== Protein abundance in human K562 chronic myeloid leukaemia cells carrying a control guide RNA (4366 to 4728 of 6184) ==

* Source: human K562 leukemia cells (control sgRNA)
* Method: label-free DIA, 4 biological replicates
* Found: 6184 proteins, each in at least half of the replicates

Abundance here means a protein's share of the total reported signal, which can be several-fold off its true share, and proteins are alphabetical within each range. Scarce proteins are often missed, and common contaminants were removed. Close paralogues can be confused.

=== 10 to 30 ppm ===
* AACS
* AAMDC
* ABL2
* ACOT8
* ACTR6
* ADGRE5
* AKT1
* ALG11
* ALKBH3
* AMPD3/AMPD2
* ANAPC10
* ANK3
* ANKS1A
* ANLN
* AP4E1
* APLP2
* ARFGEF1
* ARHGAP25
* ARID1B
* ARID3B
* ARID4B
* ARPC1A
* ATF7IP2
* ATG13
* ATG4A
* ATXN7L3B
* AUH
* AURKA
* B3GAT3
* B4GALT1
* BAG1
* BCKDHA
* BORCS6
* BPNT2
* BRD2
* C6orf120
* CALCOCO1
* CARD9
* CARNMT1
* CASP10
* CCDC127
* CCDC97
* CCNC
* CD46
* CDC20
* CDK8/CDK19
* CDKN2C
* CENPU
* CEP131
* CEP192
* CHD8
* CHEK2
* CIB1
* CINP
* CIT
* CKMT1A
* CLN6
* CNOT6
* CNST
* COMMD3
* COMMD4
* CPQ
* CWF19L2
* CXorf38
* D2HGDH
* DCAF11
* DCAF4L2
* DGKZ
* DHRS13
* DHX35
* DHX57
* DLG1
* DNAJC13
* DNAJC6
* DOCK7
* DOK3
* DPCD
* DPH1
* DPH6
* DPY19L1
* DVL2
* ECHDC3
* ECM1
* EDEM3
* EGLN1
* ELOVL1
* ENGASE
* ERCC5
* ESRRA
* ETNK1
* EXOC3L2
* EXOC6
* FADD
* FAM118A
* FAM118B
* FAM32A
* FAM76A
* FAM76B
* FBRS
* FBXO3
* FCHO2
* FER
* FIBP
* FIRRM
* FNDC3B
* FRYL
* GABPB1
* GALC
* GATD1
* GDPD1
* GEMIN6
* GET1
* GGA2
* GGA3
* GNB4
* GNPDA2
* GOLGA5
* GOLM2
* GOPC
* GPALPP1
* GPT2
* GSPT2
* GSTM3
* GTF2E1
* GTF2E2
* GTPBP3
* HAUS5
* HEPH
* HIGD2A
* HMBOX1
* HUS1
* HYCC1
* IKZF4
* ILVBL
* IP6K1
* ITPK1
* ITPRID2
* JUP
* KBTBD2
* KDELR1/KDELR2
* KDM6A
* KIAA0319L
* KIF16B
* KIF20A
* KLHL18
* KMT2C
* KMT2D
* LAMB1
* LCMT2
* LMBRD2
* LMO2
* LPCAT1
* LSM14B
* MAGEA1
* MAN1B1
* MAN2A1
* MAN2B1
* MAPKAPK2
* MBLAC2
* MCEE
* MCOLN3
* MED12
* METTL15
* METTL26
* MGA
* MKLN1
* MOCS3
* MORF4L1
* MPHOSPH8
* MSL1
* MT-CYB
* MT-ND5
* MTMR9
* MTTP
* MYO6
* NAGK
* NCEH1
* NCK2
* NCOR1
* NEU3
* NFATC1/NFATC3/NFATC4
* NFATC2IP
* NFXL1
* NGRN
* NISCH
* NKTR
* NLRP2
* NMT2
* NOL12
* NOMO3/NOMO1
* NOP9
* NR2C1
* NR3C1
* NUDT12
* OR2A2
* OTUD5
* P2RX4
* PACC1
* PACSIN3
* PAGE1
* PAN2
* PANK2
* PBXIP1
* PCCA
* PCNT
* PCSK9
* PCTP
* PDLIM4
* PHF1
* PHF14
* PHF8
* PHKA2
* PIK3R1
* PIP4K2B
* PISD
* PLXNB2
* PNKD
* POLR3H
* PON2
* PPCS
* PPHLN1
* PPP2R2C
* PPP3CC
* PRPF18
* PRPF38B
* PSMC3IP
* PTCD2
* PTK2B
* PTP4A1
* PTPN9
* PTRHD1
* PTTG1/PTTG2
* PUS7L
* PXN
* PYGM
* QRICH1
* RABGAP1
* RABGAP1L
* RAF1
* RAPGEF6
* RBCK1
* RBM19
* RBM24/RBM38
* RBM47
* RBP5
* RCCD1
* RECQL5
* RICTOR
* RLIM
* RNASEL
* ROR2
* RPE
* RSBN1L
* RSRC1
* RTF2
* SASS6
* SCAMP1
* SCLY
* SCRN2
* SDHAF3
* SELENOF
* SESN1
* SETMAR
* SH3TC2
* SHROOM1
* SIKE1
* SIRT1
* SKA3
* SLC11A2
* SLC20A1
* SLC29A2
* SLC30A1
* SLC38A10
* SLC39A7
* SMAD3
* SMAD5
* SMARCAL1
* SMG6
* SMIM12
* SMIM7
* SNIP1
* SNX17
* SOS1
* SQLE
* SRBD1
* SRR
* STAM2
* STAR
* STX10
* STX17
* STX6
* SUPT7L
* SWAP70
* SYF2
* TADA3
* TAF2
* TAF6
* TAF6L
* TAF9
* TAOK1
* TAOK2
* TAP1
* TARS3
* TASOR2
* TATDN3
* TEFM
* TFE3
* THAP11
* THAP12
* TJP2
* TMEM147
* TMEM161A
* TMEM208
* TMEM50A
* TMEM87A
* TMPPE
* TOM1L1
* TOMM40L
* TRAPPC8
* TRIM21
* TRMT61B
* TTC19
* TUBGCP3
* TWF1
* TXNIP
* TXNL4B
* UBAC2
* UBE2F
* UBR1
* UCKL1
* UNC5B
* USF1
* USF2
* USP9Y
* VAMP2
* VMP1
* VPS13C
* VPS35L
* VPS41
* VPS50
* VRK2
* VRK3
* WASL
* WDR13
* WDR24
* WDR73
* WDR91
* XPA
* XYLB
* YEATS4
* YIF1A
* YJU2
* ZCRB1
* ZDHHC5
* ZEB2
* ZMAT2
* ZNF365
* ZNF451
* ZNF512B
* ZNF593
* ZNG1B
* ZNHIT6
* ZWINT